# LOC_Os03g15050 phosphoenolpyruvate carboxykinase (ATP) in Oryza sativa

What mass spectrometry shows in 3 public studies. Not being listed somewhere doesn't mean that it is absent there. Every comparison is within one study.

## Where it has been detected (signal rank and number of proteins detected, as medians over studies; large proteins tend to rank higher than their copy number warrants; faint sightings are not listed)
leaf (Oryza sativa with Magnaporthe oryzae)	no. 180 of 2300 (1 study)
seedling	no. 920 of 4200 (1 study)
shoot (Oryza sativa with Rhizoctonia solani)	no. 2600 of 4300 (1 study)
shoot	no. 2900 of 4300 (1 study)